## Nemp1 – Signal transducer and activator of transcription in Rattus norvegicus

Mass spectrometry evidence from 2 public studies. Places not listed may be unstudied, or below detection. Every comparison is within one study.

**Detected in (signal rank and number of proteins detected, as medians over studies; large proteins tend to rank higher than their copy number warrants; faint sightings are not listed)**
NR8383 cells  rank 3300 of 6000 (1 study)
INS-1E cells  rank 4400 of 10000 (1 study)

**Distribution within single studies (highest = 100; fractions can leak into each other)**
fractions of INS-1E cells: cytoplasm 100, whole 48, nucleus 6, membranes 4

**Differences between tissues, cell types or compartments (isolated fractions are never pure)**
cytoplasm vs total lysate — Rattus norvegicus INS-1E cells — 1.6x higher (n=3)
membrane fraction vs total lysate — Rattus norvegicus INS-1E cells — 13x lower (n=3)
nucleus vs total lysate — Rattus norvegicus INS-1E cells — 9x lower (n=3)